# MUC1, Mucin-1 in Homo sapiens [P15941]

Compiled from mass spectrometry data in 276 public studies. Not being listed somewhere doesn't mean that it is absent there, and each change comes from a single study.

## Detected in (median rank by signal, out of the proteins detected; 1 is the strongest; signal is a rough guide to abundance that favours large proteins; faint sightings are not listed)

- feces  rank 32 of 610 (1 study)
- breast milk  rank 28 of 270 (2 studies, 7 to 48)
- CaOV3 cells  rank 140 of 5000 (1 study)
- bile duct  rank 240 of 4600 (1 study)
- H441 cells  rank 310 of 7600 (3 studies, 160 to 310)
- bronchoalveolar lavage fluid  rank 180 of 1800 (5 studies, 110 to 300)
- pancreatic ductal adenocarcinoma xenograft (Homo sapiens with Mus musculus)  rank 240 of 2800 (1 study)
- urine  rank 150 of 810 (14 studies, middle half 130 to 180)
- jejunal enteroids  rank 440 of 6700 (1 study)
- metastatic pancreatic ductal adenocarcinoma tumor  rank 490 of 7000 (1 study)
- RERF-LC-KJ cells  rank 340 of 3300 (1 study)
- maternal-fetal contact region  rank 230 of 1200 (1 study)
- NUGC-4 cells  rank 320 of 2300 (1 study)
- MDA-MB-415 cells  rank 460 of 4000 (1 study)
- endometrial organoids  rank 230 of 1100 (1 study)
- alveolar type 2 epithelial cells  rank 370 of 2600 (1 study)
- uterine fluid  rank 360 of 2400 (1 study)
- Capan-2 cells  rank 370 of 2400 (3 studies, 340 to 940)
- ABC-1 cells  rank 430 of 3300 (1 study)
- bronchoalveolar lavage fluid (Homo sapiens with Severe acute respiratory syndrome coronavirus 2)  rank 200 of 720 (1 study)
- bile  rank 390 of 2000 (2 studies, 370 to 410)
- T47D cells  rank 610 of 4800 (7 studies, 140 to 1700)
- prostate cancer organoids  rank 830 of 7100 (1 study)
- pancreatic tumor  rank 710 of 5100 (4 studies, 600 to 1700)
- OVSAHO cells  rank 710 of 5000 (1 study)
- ovarian carcinoma  rank 670 of 4400 (1 study)
- HPAC cells  rank 510 of 2400 (3 studies, 280 to 540)
- NUGC cells  rank 500 of 2200 (1 study)
- amnion  rank 490 of 2100 (1 study)
- HCC1937 cells  rank 680 of 4100 (1 study)
- amniotic fluid  rank 460 of 1700 (2 studies, 260 to 670)
- HPAF-II cells  rank 600 of 2700 (3 studies, 240 to 1300)
- OE19 cells  rank 660 of 3200 (1 study)
- sputum  rank 460 of 1400 (4 studies, 200 to 970)
- tear fluid  rank 660 of 2700 (6 studies, 320 to 1400)
- MKN45 cells  rank 680 of 2400 (1 study)
- feces (microbial community with Homo sapiens)  rank 550 of 1600 (1 study)
- CFPAC-1 cells  rank 650 of 2200 (2 studies, 560 to 740)
- ocular surface  rank 570 of 1600 (1 study)
- pancreatic tumor epithelium  rank 800 of 3200 (1 study)
- embryo  rank 500 of 1200 (1 study)
- EGI-1 cells  rank 1100 of 5800 (1 study)
- intestinal epithelial cell monolayers  rank 1100 of 5500 (1 study)
- epidermis  rank 640 of 1900 (1 study)
- lung tumor  rank 1100 of 4700 (5 studies, 850 to 2200)
- nasal epithelium ALI culture  rank 1100 of 4300 (1 study)
- ovarian tumor  rank 1400 of 7300 (3 studies, 1000 to 1600)
- nasal epithelium ALI culture (Homo sapiens with Severe acute respiratory syndrome coronavirus 2)  rank 1100 of 4300 (1 study)
- bronchial epithelial cells  rank 1000 of 3700 (1 study)
- intestinal organoids  rank 600 of 1200 (2 studies, 99 to 1100)
- enteroids  rank 1400 of 6300 (1 study)
- Panc 10.05 cells  rank 1300 of 5500 (1 study)
- QH cells  rank 1100 of 3500 (1 study)
- kidney  rank 1000 of 3200 (7 studies, 770 to 2400)
- saliva  rank 500 of 760 (2 studies, 490 to 500)
- patient-derived tumoroids  rank 1500 of 6600 (1 study)
- gastric cancer cell lines  rank 1600 of 7500 (1 study)
- organotypic epidermis  rank 1600 of 6700 (1 study)
- breast tumor  rank 1300 of 4100 (7 studies, 520 to 2500)
- mammary xenograft tumor (Homo sapiens with Mus musculus)  rank 1800 of 8100 (1 study)
- MCF7 and T47D cells  rank 1700 of 7400 (1 study)
- skin organoid epidermis  rank 1700 of 7100 (1 study)
- esophagus  rank 1400 of 4600 (4 studies, 890 to 1900)
- Merkel cell carcinoma xenograft tumor (Homo sapiens with Mus musculus)  rank 2200 of 11000 (1 study)
- PL45 cells  rank 1100 of 2500 (1 study)
- luminal progenitor cells  rank 1600 of 5800 (1 study)
- H1944 cells  rank 1100 of 2700 (1 study)
- SW1990 cells  rank 1800 of 7000 (1 study)
- BT-20 cells  rank 1700 of 6000 (2 studies, 610 to 2800)
- honeycomb cyst airway  rank 1300 of 3500 (1 study)
- lung  rank 1400 of 4000 (8 studies, middle half 1100 to 1600)
- MCF10A cells  rank 1700 of 5600 (9 studies, middle half 1400 to 3400)
- nasal secretions  rank 860 of 1400 (1 study)
- kidney cortex  rank 1600 of 4600 (2 studies, 1300 to 1800)
- MFM223 and MDA-MB-231 cells  rank 1900 of 6900 (1 study)
- exocrine pancreas  rank 1800 of 5800 (2 studies, 1500 to 2000)
- olfactory mucosa  rank 1300 of 3300 (1 study)
- MCF-7 cells  rank 1600 of 4700 (23 studies, middle half 1200 to 2500)
- upper respiratory tract swabs (Homo sapiens with Severe acute respiratory syndrome coronavirus 2)  rank 830 of 1200 (1 study)
- colon goblet cells  rank 2000 of 6800 (1 study)
- tumor  rank 1900 of 6200 (1 study)
- MDA-MB-468 cells  rank 2100 of 6700 (3 studies, 1900 to 4100)
- KURAMOCHI cells  rank 1800 of 5100 (1 study)
- esophageal epithelium  rank 1300 of 2500 (1 study)
- semen  rank 1100 of 1800 (1 study)
- pancreas  rank 1600 of 3600 (6 studies, 830 to 2300)
- epithelium overlying fibroblastic foci  rank 1400 of 2500 (1 study)
- WaGa cells (Homo sapiens with Merkel cell polyomavirus)  rank 1800 of 4200 (1 study)
- pancreatic cancer cell lines  rank 1600 of 3500 (1 study)
- endometrium  rank 1800 of 4000 (1 study)
- municipal wastewater influent (microbial community with Homo sapiens)  rank 2800 of 9000 (1 study)
- liver metastasis  rank 2500 of 7000 (1 study)
- H1975 cells  rank 1700 of 3000 (1 study)
- NCI-H660 cells  rank 3000 of 9500 (1 study)
- exocrine pancreas parenchyma  rank 2300 of 5900 (1 study)
- kidney tubulointerstitium  rank 2700 of 6800 (1 study)
- PeTa cells  rank 2000 of 3700 (1 study)
- BT-549 cells  rank 2500 of 5900 (2 studies, 1700 to 3400)
- pancreatic duct-like organoids  rank 2400 of 5000 (2 studies, 1900 to 2800)
- NCI-H1975 cells  rank 2600 of 5500 (2 studies, 1200 to 4000)
- breast  rank 2800 of 6600 (2 studies, 2600 to 3000)
- colorectal tumor  rank 2800 of 6100 (3 studies, 2500 to 3300)
- proximal tubular epithelial cells  rank 2900 of 6400 (1 study)
- pancreatic stroma  rank 2700 of 5300 (1 study)
- colon  rank 2500 of 4800 (3 studies, 2200 to 4700)
- rectal cancer  rank 2400 of 4000 (1 study)
- BT-474 cells  rank 2800 of 5600 (3 studies, 1800 to 6100)
- bronchial epithelial cells (Homo sapiens with Severe acute respiratory syndrome coronavirus 2)  rank 2800 of 5400 (1 study)
- transplanted colon organoids  rank 3200 of 6700 (1 study)
- bronchial epithelial cells (Homo sapiens with Severe acute respiratory syndrome-related coronavirus)  rank 2900 of 5400 (1 study)
- MKL-1 cells (Homo sapiens with Merkel cell polyomavirus)  rank 2400 of 3900 (1 study)
- colon organoids  rank 2900 of 5400 (2 studies, 2000 to 3800)
- pancreatic islets  rank 2800 of 4700 (3 studies, 2000 to 4600)
- skin  rank 2600 of 3800 (2 studies, 2000 to 3100)
- keratinocytes  rank 2700 of 4300 (1 study)
- kidney tubular epithelial cells  rank 4000 of 9200 (1 study)
- MDA-MB-231 cells  rank 3500 of 7000 (5 studies, 1100 to 6200)
- urinary bladder  rank 2900 of 4600 (1 study)
- placenta barrier model  rank 3600 of 7000 (1 study)
- Huh7 cells  rank 3900 of 7400 (1 study)
- AGS cells  rank 3400 of 5300 (3 studies, 2200 to 3700)
- K562 cells  rank 3800 of 6500 (2 studies, 3400 to 4200)
- COR-L24 cells  rank 4300 of 8500 (1 study)
- 22Rv1 cells  rank 3400 of 5100 (1 study)
- NCI-H1568 cells  rank 4200 of 7200 (1 study)
- TT cells  rank 4700 of 8100 (1 study)
- head and neck squamous cell carcinoma tumor  rank 5200 of 9200 (1 study)
- NCI-H2030 cells  rank 4300 of 6200 (1 study)
- H460 cells  rank 4500 of 6500 (1 study)
- KYSE-270 cells  rank 5000 of 8300 (1 study)
- MIA PaCa-2 cells  rank 4800 of 7000 (1 study)
- SW1463 cells  rank 5500 of 8600 (1 study)
- SNU-C5 cells (Homo sapiens with Escherichia coli)  rank 6400 of 9100 (1 study)
- LS180 cells  rank 7500 of 11000 (1 study)

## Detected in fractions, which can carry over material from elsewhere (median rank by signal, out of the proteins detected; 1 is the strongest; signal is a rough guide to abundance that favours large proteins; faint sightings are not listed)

- MCF10A cells, extracellular vesicles  rank 4 of 1300 (2 studies, 3 to 4)
- endometrial tumor, extracellular vesicles  rank 7 of 900 (1 study)
- amniotic fluid, extracellular vesicles  rank 17 of 3400 (3 studies, 9 to 180)
- nasal epithelial cells, mucus  rank 22 of 4000 (1 study)
- bronchial epithelial cells, mucus  rank 40 of 4000 (1 study)
- milk, extracellular vesicles  rank 13 of 140 (1 study)
- urine, extracellular vesicles  rank 55 of 1000 (10 studies, middle half 7 to 94)
- Capan-2 cells, culture medium  rank 44 of 560 (1 study)
- 3D airway model, culture medium  rank 16 of 61 (1 study)
- MCF7 cells, extracellular vesicles  rank 110 of 1200 (2 studies, 98 to 130)
- saliva, extracellular vesicles  rank 120 of 900 (2 studies, 84 to 150)
- bronchial epithelial cells, apical secretome  rank 100 of 500 (1 study)
- MDA-MB-231 cells, extracellular vesicles  rank 190 of 1500 (2 studies, 63 to 310)
- lung, extracellular vesicles  rank 220 of 1800 (1 study)
- RPMI 8226 cells, cell surface  rank 300 of 2900 (2 studies, 220 to 390)
- myeloma cell lines, cell surface  rank 170 of 850 (1 study)
- bronchoalveolar lavage fluid, depleted of abundant proteins  rank 210 of 1200 (2 studies, 110 to 300)
- ascites, extracellular vesicles  rank 240 of 1500 (1 study)
- AGS cells, extracellular vesicles (Homo sapiens with Helicobacter pylori)  rank 260 of 1600 (1 study)
- pancreatic cancer cell lines, cell surface  rank 400 of 3600 (1 study)
- AGS cells, extracellular vesicles  rank 300 of 1400 (1 study)
- H2228 cells, culture medium  rank 300 of 1300 (1 study)
- pancreatic cancer cell lines, culture medium  rank 360 of 1800 (1 study)
- NCI-H358 tumoroids, extracellular matrix extract  rank 740 of 2500 (1 study)
- pancreatic ductal adenocarcinoma cells, secretome  rank 850 of 3100 (1 study)

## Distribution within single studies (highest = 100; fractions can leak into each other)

- upper aerodigestive tract cancer cell lines 100, breast cancer cell lines 78, ovary cancer cell lines 75, stomach cancer cell lines 58, down to thyroid cancer cells 12
- HCC70 cells 100, MCF7 cells 30, HCC1954 cells 23, HCC1937 cells 21, down to HCC1187 cells 14
- T47D cells 100, HCC1419 cells 37, MCF7 cells 33, HCC1143 cells 26, down to CAL-51 cells 16
- T47D cells 100, HCC1937 cells 47, MDA-MB-415 cells 35, BT-20 cells 26, down to MCF7 cells 8
- ZR-75 cells extracellular vesicles 100, MCF7 cells extracellular vesicles 70, MDA-MB-231 cells extracellular vesicles 8, MDA-MB-453 cells extracellular vesicles 6
- NUGC cells 100
- NCI-H1975 cells 100, MCF7 cells 75, NCI-H2030 cells 31, K562 cells 22, down to A431 cells 17
- HPAC cells 100, Panc 10.05 cells 22, SW1990 cells 15, AsPC-1 cells 1, down to PANC-1 cells 1
- MCF7 cells 100, GAMG cells 3, K562 cells 2, A549 cells 1
- NCI-H1437 cells culture medium 100, NCI-H1975 cells culture medium 10, NCI-H23 cells culture medium 10
- CaOV3 cells 100, OVSAHO cells 26, KURAMOCHI cells 8, NIH:OVCAR-3 cells 4
- T47D cells mitochondria 100, MCF-12F cells mitochondria 1
- MCF10A cells 100, BT-549 cells 20, MDA-MB-231 cells 3

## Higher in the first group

- gefitinib (48 h) vs untreated, both with control siRNA [human A431 epidermoid carcinoma cells]: 1.7x (n=3)
- gefitinib (48 h) vs untreated, both with BCL6 siRNA [human A431 epidermoid carcinoma cells]: 1.4x (n=3)
- nsp15 H235A EndoU mutant vs wild-type SARS-CoV-2 (72 h) [human stem cell-derived lung alveolar type II epithelial cells]: 1.7x (n=3)
- about 31-33 weeks vs about 20 weeks of gestation [albumin-depleted amniotic fluid from pregnant women]: 1.6x (n=7)
- term vs second trimester gestation [extracellular vesicles isolated from human amniotic fluid]: 12x (n=6)
- perihilar cholangiocarcinoma vs intrahepatic cholangiocarcinoma on normal liver [fresh-frozen tumour tissue from patients with liver or bile duct cancers]: 10x (n=5)
- lung adenocarcinoma vs malignant melanoma [extracellular vesicles isolated by size-exclusion chromatography from plasma of patients with metastatic cancer]: 4.6x (n=6)
- triple-negative breast tumor vs matched adjacent non-tumor tissue [surgically resected breast tissue from patients with triple-negative breast cancer]: 5x (n=9)
- DZNep vs vehicle, mock-infected [primary normal human bronchial epithelial cells (NHBE) grown in culture]: 2.2x (n=6)
- SARS-CoV infection vs mock, both vehicle-treated [primary normal human bronchial epithelial cells (NHBE) grown in culture]: 2.7x (n=6)
- SARS-CoV-2 infection vs mock, both vehicle-treated [primary normal human bronchial epithelial cells (NHBE) grown in culture]: 4.7x (n=6)
- 20 µM E2 vs untreated [human BT474 breast cancer cells]: 3x (n=4)
- ancestral SARS-CoV-2 (7 days) vs UV-inactivated ancestral virus [human Calu-3 lung adenocarcinoma cells]: 1.7x (n=3)
- ancestral SARS-CoV-2 (7 days) vs not infected [human Calu-3 lung adenocarcinoma cells]: 1.7x (n=3)
- alpha variant SARS-CoV-2 (7 days) vs not infected [human Calu-3 lung adenocarcinoma cells]: 1.4x (n=3)
- differentiated cells vs stem cells [differentiated epithelial cells of human colon organoids grown in vitro vs stem cells of human colon organoids grown in vitro]: 1.8x (n=3)
- goblet cells vs stem cells [goblet cells of human colon organoids grown in vitro vs stem cells of human colon organoids grown in vitro]: 2.4x (n=3)
- interferon gamma (600 ng/ml, 48 h) vs DMSO vehicle control [colorectal cancer patient-derived organoid cells expanded in culture]: 6.3x (n=3)
- neoplastic parenchyma vs histologically healthy acinar parenchyma [microdissected parenchymal regions of pancreas from pancreatic ductal adenocarcinoma patients]: 5.4x (n=9)
- hydrocortisone (2.75 µM, 48 h) vs vehicle [human H1944 lung adenocarcinoma cells grown after hormone deprivation]: 7.5x (n=3)
- chloroquine vs untreated [human Hap1 cells]: 3.1x (n=2)
- iPSC 201B7 vs parental dermal fibroblasts [human induced pluripotent stem cells 201B7 vs human dermal fibroblasts HDF1388 in culture]: quantified only in iPSC (n=3)
- day 17 of differentiation vs day 0 [human induced pluripotent stem cells differentiated into keratinocytes in culture]: quantified only in Day 17 (n=5)
- basal-out suspension culture vs Matrigel culture, both in differentiation medium for 6 days [human jejunal enteroids derived from adult stem cells]: 2.1x (n=4)
- apical-out suspension culture vs Matrigel culture, both in differentiation medium for 6 days [human jejunal enteroids derived from adult stem cells]: 1.6x (n=4)
- chromophobe renal cell carcinoma tumour vs adjacent healthy kidney tissue [adjacent non-tumour kidney tissue from patients with chromophobe renal cell carcinoma]: quantified only in chRCC tumour (n=10)
- fibrotic honeycomb airways vs non-fibrotic control airways [airway cells laser-microdissected from human lung tissue sections]: 2.2x (n=6)
- co-culture with neural progenitor cells vs spheroids alone [human MCF-7 breast cancer cells FACS-sorted from 3D spheroids]: 2x (n=4)
- radioresistant OE33R vs parental radiosensitive OE33P [human OE33 oesophageal adenocarcinoma cells]: quantified only in radioresistant (n=4)
- pancreatic ductal adenocarcinoma vs normal [formalin-fixed paraffin-embedded pancreas tissue from people]: 4.8x (n=9)
- sotorasib (3 days) vs DMSO [human pancreatic ductal adenocarcinoma cells]: 2x (n=3)
- day 59 duct-like organoids vs day 13 pancreatic progenitors [pancreatic cells differentiated in vitro from human embryonic stem cell line HUES8]: 19x (n=3)
- 500 nM brequinar (7 days) vs DMSO [human PaTu-8902 pancreatic cancer cells]: 1.5x (n=3)
- signet ring carcinoma cells vs non-cancerous epithelial cells [laser-microdissected cells from formalin-fixed prostate tissue of a patient with signet ring cell carcinoma]: quantified only in signet ring cells (n=3)
- hypoxia (1% O2, 24 h) vs normoxia (20% O2, 24 h) [primary proximal tubular epithelial cells cultured from human kidney]: 1.4x (n=3)
- 500 nM decitabine vs untreated [human SKOV3-IP1 ovarian cancer cells]: 2.7x (n=3)
- IFNγ priming vs no priming, both infected with EPEC-0 for 2 h [human SNU-C5 colorectal cancer cells]: 2.1x (n=2)
- IFNγ priming vs no priming, both infected with EPEC-1 for 2 h [human SNU-C5 colorectal cancer cells]: 2.3x (n=2)
- leiomyosarcoma vs undifferentiated pleomorphic sarcoma [formalin-fixed paraffin-embedded soft tissue sarcoma tumours from patients]: 1.8x (n=10)
- hypoxia vs normoxia, both at pH 7.4 [human SW1222 colorectal cancer cells]: 3.9x (n=3)
- hypoxia vs normoxia, both at pH 6.4 [human SW1222 colorectal cancer cells]: 3.5x (n=3)

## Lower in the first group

- 22Rv1 prostate cancer cells vs benign RWPE-1 cells, both in MEM [human 22Rv1 prostate cancer cells vs human RWPE-1 benign prostate epithelial cells]: quantified only in RWPE-1 MEM (n=3)
- BT-549 triple-negative breast cancer cells vs non-tumorigenic MCF-10A cells [human BT-549 breast cancer cells vs human MCF-10A breast epithelial cells]: 4.9x (n=9)
- microsatellite stable colorectal cancer vs healthy colon [newly synthesized secreted proteins in culture medium of patient-derived colon organoids]: 49x (n=3)
- passage 0 vs day 17 of differentiation [human induced pluripotent stem cells differentiated into keratinocytes in culture]: 3.3x (n=5)
- imatinib-resistant ImR vs parental K562, both drug-free [human K562 chronic myeloid leukemia cells and their imatinib-resistant derivative ImR]: 3.2x (n=4)
- LNCaP prostate cancer cells vs benign RWPE-1 cells, both in MEM [human LNCaP prostate cancer cells vs human RWPE-1 benign prostate epithelial cells]: quantified only in RWPE-1 MEM (n=3)
- squamous cell carcinoma vs adenocarcinoma [early-stage non-small cell lung cancer tumours]: 1.6x (n=32)
- large cell carcinoma vs adenocarcinoma [early-stage non-small cell lung cancer tumours]: 1.5x (n=22)
- large cell neuroendocrine carcinoma vs adenocarcinoma [early-stage non-small cell lung cancer tumours]: 2x (n=10)
- squamous cell carcinoma vs adenocarcinoma [primary non-small cell lung tumours from patients]: 7.1x (n=24)
- transformed M1B26 cells vs MCF10A cells [FACS-sorted green-labelled human M1B26 cells (transformed MCF10A derivative) vs FACS-sorted red-labelled human MCF10A breast epithelial cells]: 2.3x (n=5)
- TGF-β1 (10 days) vs untreated [human MCF10A cells]: 1.8x (n=2)
- Melbourne Medium vs conventional DMEM, both in 2D culture [human MCF-7 breast cancer cells]: 1.6x (n=4)
- long-term estrogen-deprived (LTED) vs parental, both serum-starved and unstimulated [human MCF7 breast cancer cells]: 6.2x (n=3)
- tamoxifen-resistant (TAMR) vs parental, both serum-starved and unstimulated [human MCF7 breast cancer cells]: 4.4x (n=3)
- long-term estrogen-deprived (LTED) cells in their own estrogen-free medium vs parental cells in normal medium [human MCF7 breast cancer cells]: 4.3x (n=3)
- tamoxifen-resistant (TAMR) cells with 4-hydroxytamoxifen vs parental cells in normal medium [human MCF7 breast cancer cells]: 4.2x (n=3)
- long-term estrogen deprivation vs parental regular medium [human MCF7 breast cancer cells]: 9.3x (n=3)
- MDA-MB-231 triple-negative breast cancer cells vs non-tumorigenic MCF-10A cells [human MDA-MB-231 breast cancer cells vs human MCF-10A breast epithelial cells]: 36x (n=9)
- CD44 siRNA knockdown vs control [human MDA-MB-468 breast cancer cells]: 1.3x (n=3)
- acinar cell carcinoma vs normal [formalin-fixed paraffin-embedded pancreas tissue from people]: 5x (n=9)
- CKD stage 3 vs healthy controls [urine of adult people]: 3.1x (n=6)
- CKD stage 5 vs healthy controls [urine of adult people]: 17x (n=6)
- CKD stage 5 vs CKD stage 1 [urine of adult people]: 14x (n=9)
- recipients 4 weeks after transplantation vs donors before transplantation [urine of people in living kidney transplantation]: 1.5x (n=23)

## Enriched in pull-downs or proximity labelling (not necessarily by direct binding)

- anti-PD-L1 proximity biotinylation pull-down vs IgG1 isotype control [streptavidin pull-downs of surface proximity-biotinylated proteins from human BLM melanoma cells]: 4.4x (n=3)
- StcE E447D pull-down vs unenriched lysate [StcE E447D mucin pull-downs from human Capan-2 pancreatic cancer cell lysate vs human Capan-2 pancreatic cancer cell lysate]: 340x (n=3)
- StcE E447D pull-down vs unenriched lysate [StcE E447D mucin pull-downs from human K562 leukemia cell lysate vs human K562 leukemia cell lysate]: 5500x (n=3)
- Ac4GalNAz-labelled pull-down vs vehicle (DMSO) pull-down [streptavidin pull-downs of newly synthesized extracellular matrix proteins from human NCI-H358 lung carcinoma cells grown in decellularized rat lung scaffolds]: quantified only in scaffold Ac4GalNAz (n=3)
- Ac4GalNAz-labelled pull-down vs vehicle (DMSO) pull-down [streptavidin pull-downs of newly synthesized extracellular matrix proteins from human NCI-H358 lung carcinoma cell tumoroids]: quantified only in tumoroid Ac4GalNAz (n=4)
- StcE E447D pull-down vs unenriched lysate [StcE E447D mucin pull-downs from human OVCAR-3 ovarian cancer cell lysate vs human OVCAR-3 ovarian cancer cell lysate]: 5100x (n=3)
- StcE E447D pull-down vs unenriched lysate [StcE E447D mucin pull-downs from human SK-BR-3 breast cancer cell lysate vs human SK-BR-3 breast cancer cell lysate]: 3100x (n=3)

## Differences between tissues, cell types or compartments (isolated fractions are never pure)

- EV-rich SEC fraction vs bulk protein SEC fraction [Homo sapiens ascites]: 84x higher (n=12)
- KURAMOCHI vs OVSAHO cells [Homo sapiens]: 3x lower (n=6)
- KURAMOCHI vs NIHOVCAR3 cells [Homo sapiens]: 2.4x higher (n=6)
- KURAMOCHI vs CAOV3 cells [Homo sapiens]: 12x lower (n=6)
- MDA-MB-231 exosomes vs MCF7 exosomes [Homo sapiens extracellular vesicles]: 9.1x lower (n=4)
- MDA-MB-453 exosomes vs MCF7 exosomes [Homo sapiens extracellular vesicles]: 13x lower (n=4)
- ductal organoids vs exocrine tissue [Homo sapiens]: 18x higher (n=2)
- islets vs exocrine tissue, non-pregnant [Homo sapiens]: 2.3x lower (n=6)

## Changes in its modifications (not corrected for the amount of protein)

- S1227 phosphorylation (P15941): lapatinib (24 h) vs DMSO [human OE19 oesophageal adenocarcinoma cells]: 1.9x higher (n=3)
- S1240 phosphorylation (P15941): vvDD-IL2 vaccinia virus infection vs mock [human PANC-1 pancreatic carcinoma cells]: 1.3x higher (n=4)
- T1214 phosphorylation (P15941): pancreatic tumor vs non-tumor tissue [human pancreatic tissue]: 14x higher (n=15)
- Y1191 phosphotyrosine (P15941): ETC-159 (56 h) vs vehicle [orthotopic xenograft tumours of human HPAF-II pancreatic cancer cells in NSG mice]: 1.8x higher (n=5)
- Y1212 phosphorylation (P15941): pancreatic tumor vs non-tumor tissue [human pancreatic tissue]: 17x higher (n=15)
- Y1212 phosphotyrosine (P15941): ETC-159 (56 h) vs vehicle [orthotopic xenograft tumours of human HPAF-II pancreatic cancer cells in NSG mice]: 3.5x higher (n=5)
- Y1229 phosphorylation (P15941): 10% serum (10 min) vs untreated [human BT-474 cells]: 23x lower (n=4)
- Y1229 phosphotyrosine (P15941): ETC-159 (56 h) vs vehicle [orthotopic xenograft tumours of human HPAF-II pancreatic cancer cells in NSG mice]: 13x higher (n=5)